MEST – Mesoderm-specific transcript homolog protein in Homo sapiens [Q5EB52] (entries 1 to 155 of 311)

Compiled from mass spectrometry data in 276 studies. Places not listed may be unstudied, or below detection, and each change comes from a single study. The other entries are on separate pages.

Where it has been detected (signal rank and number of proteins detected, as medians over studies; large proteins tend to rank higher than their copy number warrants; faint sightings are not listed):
- lens capsule — rank 100 of 680 (2 studies, 82 to 120)
- PEO1 cells — rank 390 of 6300 (1 study)
- cultured adipocytes — rank 390 of 6000 (1 study)
- lentoid bodies — rank 520 of 8700 (1 study)
- RH36 cells — rank 410 of 4300 (1 study)
- cytotrophoblast progenitor cells — rank 370 of 2900 (1 study)
- A2780 cells — rank 500 of 4900 (3 studies, 100 to 910)
- anterior lens capsule — rank 540 of 5500 (1 study)
- neural stem cells — rank 750 of 8400 (2 studies, 600 to 900)
- OVSAHO cells — rank 620 of 5000 (1 study)
- iPSC-derived skeletal muscle cells — rank 300 of 1200 (1 study)
- placenta barrier model — rank 840 of 7000 (1 study)
- RD cells — rank 910 of 7700 (2 studies, 340 to 1500)
- iPSC-derived dopaminergic neurons — rank 1000 of 8800 (1 study)
- iPSC-derived endothelial cells — rank 980 of 6700 (1 study)
- adipocytes — rank 820 of 3700 (2 studies, 450 to 1200)
- teratoma — rank 830 of 3400 (1 study)
- iPSC-derived cortical neurons — rank 1100 of 5500 (2 studies, 810 to 1300)
- cholangiocytes — rank 1300 of 7500 (1 study)
- iPSC-derived midbrain dopaminergic neurons — rank 1200 of 6800 (2 studies, 860 to 1600)
- cortical neurons — rank 740 of 2200 (1 study)
- cardiac fibroblasts — rank 1000 of 3900 (1 study)
- placental villi (Homo sapiens with Zika virus) — rank 930 of 3200 (1 study)
- iPSC-derived astrocytes — rank 1400 of 6800 (4 studies, 940 to 1800)
- subcutaneous adipose tissue — rank 1100 of 3900 (3 studies, 730 to 1400)
- myotubes — rank 1200 of 4800 (1 study)
- bone marrow mesenchymal stem cells — rank 760 of 1700 (1 study)
- MO3.13 cells — rank 830 of 2000 (3 studies, 640 to 1000)
- lung tumor — rank 1600 of 6800 (2 studies, 300 to 2800)
- IMR-90 cells — rank 1700 of 7500 (1 study)
- hepatic stellate cells — rank 1600 of 6400 (1 study)
- KGN cells — rank 1200 of 4100 (3 studies, 940 to 2300)
- placenta — rank 980 of 2500 (1 study)
- placental villi — rank 1100 of 3200 (1 study)
- LGG275 astrocytoma cells — rank 1500 of 5300 (1 study)
- C-28/I2 cells — rank 1300 of 3800 (1 study)
- visceral adipose tissue — rank 1000 of 2300 (1 study)
- meninges — rank 1200 of 3100 (1 study)
- pluripotent stem cells — rank 1700 of 5600 (1 study)
- chorionic villi — rank 900 of 1500 (1 study)
- iPSC-derived astrocytes (Homo sapiens with JC polyomavirus) — rank 2000 of 7600 (1 study)
- cardiac microtissue — rank 1300 of 3300 (1 study)
- stem cell-derived cardiomyocyte aggregates — rank 1500 of 4000 (1 study)
- neural progenitor cells — rank 1900 of 6500 (4 studies, 760 to 3200)
- aortic smooth muscle cells — rank 1800 of 5300 (1 study)
- mesenchymal stem cells — rank 1300 of 3000 (2 studies, 450 to 2200)
- differentiated neural progenitor cells — rank 2000 of 5900 (1 study)
- iPSC-derived cardiac cells — rank 2100 of 6800 (1 study)
- cerebral organoids — rank 2000 of 5700 (6 studies, 540 to 4200)
- pelvis bone marrow — rank 1900 of 5500 (1 study)
- BJ fibroblasts — rank 1300 of 2500 (1 study)
- dentate gyrus — rank 1800 of 4900 (1 study)
- iPSC-derived myoblasts — rank 2000 of 5700 (1 study)
- breast — rank 1700 of 4200 (2 studies, 650 to 2800)
- bile duct — rank 1900 of 4600 (1 study)
- NCI-H660 cells — rank 2700 of 9500 (1 study)
- RT-112 cells — rank 1400 of 2600 (1 study)
- Merkel cell carcinoma xenograft tumor (Homo sapiens with Mus musculus) — rank 2900 of 11000 (1 study)
- telencephalic organoids — rank 2200 of 5900 (1 study)
- vertebra bone marrow — rank 2100 of 5400 (1 study)
- skeletal muscle myotubes — rank 1700 of 3600 (1 study)
- skull bone marrow — rank 1900 of 4300 (1 study)
- myoblasts (Homo sapiens with Zika virus) — rank 1700 of 3300 (1 study)
- coronary artery smooth muscle cells — rank 1800 of 3600 (2 studies, 1700 to 1900)
- brain — rank 2200 of 5500 (2 studies, 1400 to 3000)
- induced pluripotent stem cells — rank 2600 of 7700 (10 studies, middle half 2100 to 3900)
- glioblastoma primary cells — rank 1700 of 3200 (1 study)
- myoblasts — rank 1800 of 3400 (1 study)
- OV81.2 cells — rank 2600 of 7200 (1 study)
- 2-cell embryo — rank 2400 of 6100 (1 study)
- induced neurons — rank 2500 of 6700 (4 studies, 1600 to 3900)
- astrocytes — rank 2200 of 4800 (2 studies, 2100 to 2200)
- pancreatic duct-like organoids — rank 2300 of 5200 (2 studies, 890 to 3600)
- pluripotent stem cell-derived neurons — rank 2000 of 4100 (1 study)
- iPSC-derived cardiomyocytes — rank 2600 of 6400 (4 studies, 850 to 3600)
- cortical organoids — rank 2200 of 4900 (4 studies, 760 to 3100)
- OVCAR-3 cells — rank 3000 of 8700 (2 studies, 1500 to 4500)
- PNT1A cells — rank 2400 of 5300 (1 study)
- SU.86.86 cells — rank 2900 of 7900 (1 study)
- iPSC-derived neurons — rank 2800 of 6900 (3 studies, 2400 to 3300)
- kidney organoids — rank 2100 of 3800 (2 studies, 1800 to 2300)
- DAOY cells — rank 2600 of 5900 (2 studies, 560 to 4600)
- diffuse intrinsic pontine glioma cells — rank 1900 of 3300 (1 study)
- HMy2.C1R cells — rank 3000 of 7700 (1 study)
- midbrain organoids — rank 2700 of 6300 (1 study)
- glioma stem cells — rank 3100 of 8500 (2 studies, 1300 to 4900)
- bone marrow mesenchymal stromal cells — rank 2400 of 4800 (2 studies, 750 to 4100)
- brain organoids (Homo sapiens with Oropouche virus) — rank 2500 of 5200 (1 study)
- pancreatic tumor — rank 3100 of 7600 (1 study)
- adrenal gland — rank 2900 of 6900 (2 studies, 2900 to 3000)
- neurons — rank 2700 of 5800 (1 study)
- cancer-associated fibroblasts — rank 2900 of 6700 (2 studies, 2700 to 3100)
- temporal artery — rank 2300 of 4200 (1 study)
- glioblastoma stem cells — rank 2000 of 2900 (2 studies, 1600 to 2300)
- ECRF24 cells — rank 2100 of 3300 (1 study)
- trophectoderm-like cells — rank 3400 of 8600 (1 study)
- Caco-2 cells — rank 2400 of 4200 (1 study)
- MEG-01 cells — rank 3200 of 7400 (1 study)
- ChiPS4 cells — rank 2300 of 3900 (1 study)
- double-positive cells — rank 2900 of 5800 (1 study)
- kidney tubular epithelial cells — rank 3600 of 9200 (1 study)
- stem cell-derived cerebral organoids — rank 2800 of 5600 (1 study)
- GAMG cells — rank 3200 of 7000 (2 studies, 1500 to 4900)
- skull — rank 2200 of 3300 (1 study)
- astrocytes (Homo sapiens with Severe acute respiratory syndrome coronavirus 2) — rank 2900 of 5600 (1 study)
- TIG-3 cells — rank 3200 of 6700 (1 study)
- stem cell-derived islets — rank 2700 of 4700 (1 study)
- prostate cancer cells — rank 3600 of 8400 (2 studies, 2100 to 5200)
- liver — rank 2800 of 4700 (2 studies, 2200 to 3300)
- astrocytes (Homo sapiens with Human immunodeficiency virus 1 with Severe acute respiratory syndrome coronavirus 2) — rank 3000 of 5600 (1 study)
- valve interstitial cells — rank 3500 of 7600 (1 study)
- NIH:OVCAR-3 cells — rank 2900 of 4900 (1 study)
- embryonic stem cells — rank 3400 of 6900 (1 study)
- medulloblastoma — rank 3700 of 7700 (2 studies, 3400 to 4000)
- germinal vesicle oocytes — rank 3300 of 6000 (1 study)
- Panc-1 cells — rank 3900 of 8400 (3 studies, 2900 to 4300)
- iPSC-derived neuronal cells — rank 3700 of 7600 (1 study)
- liver metastasis — rank 3600 of 7000 (1 study)
- osteoblasts — rank 3600 of 7100 (1 study)
- iPSC-derived neural cells — rank 3900 of 8300 (1 study)
- hTERT RPE-1 cells — rank 3800 of 7800 (2 studies, 2900 to 4700)
- KURAMOCHI cells — rank 3100 of 5100 (1 study)
- DU145 cells — rank 3500 of 6200 (2 studies, 3300 to 3700)
- synovial fibroblasts — rank 3500 of 6000 (1 study)
- medulloblastoma tumor — rank 4100 of 8300 (1 study)
- temporal cortex — rank 3300 of 5300 (1 study)
- KM12 cells — rank 3700 of 6700 (1 study)
- TT cells — rank 4100 of 8100 (1 study)
- cardiac organoids — rank 3700 of 6600 (1 study)
- Kasumi-1 cells — rank 3100 of 4500 (1 study)
- HUVEC — rank 3700 of 6500 (3 studies, 2500 to 4300)
- SW620 cells — rank 3800 of 6500 (1 study)
- endothelial colony forming cells — rank 4300 of 8300 (1 study)
- skin tumor — rank 3800 of 6500 (1 study)
- embryoid bodies — rank 3300 of 4700 (1 study)
- COR-L24 cells — rank 4400 of 8500 (1 study)
- MCF7 cells — rank 4300 of 8000 (3 studies, 4300 to 5000)
- induced hepatocytes — rank 3700 of 5900 (1 study)
- H441 cells — rank 4300 of 7700 (2 studies, 3500 to 5100)
- KYSE-270 cells — rank 4400 of 8300 (1 study)
- mobilized peripheral blood CD34+ cells — rank 4400 of 8300 (1 study)
- pancreatic stroma — rank 3600 of 5300 (1 study)
- thoracic aorta — rank 4100 of 6800 (1 study)
- blood outgrowth endothelial cells — rank 4600 of 8300 (1 study)
- hESC-derived organoids — rank 4200 of 7200 (1 study)
- LPS141 cells — rank 4100 of 6600 (1 study)
- substantia nigra — rank 3700 of 5200 (1 study)
- jejunal enterocytes — rank 4000 of 6200 (1 study)
- dermal fibroblasts — rank 3900 of 5700 (1 study)
- jejunal mucosa — rank 4200 of 6400 (1 study)
- DKFZ-BT66 cells — rank 4000 of 5700 (1 study)
- glioblastoma cells — rank 4400 of 7200 (3 studies, 3600 to 4500)
- Huh7 cells — rank 4600 of 7800 (4 studies, 3400 to 4800)
- SW480 cells — rank 4800 of 8200 (4 studies, 4000 to 5800)
- exocrine pancreas — rank 4400 of 6700 (1 study)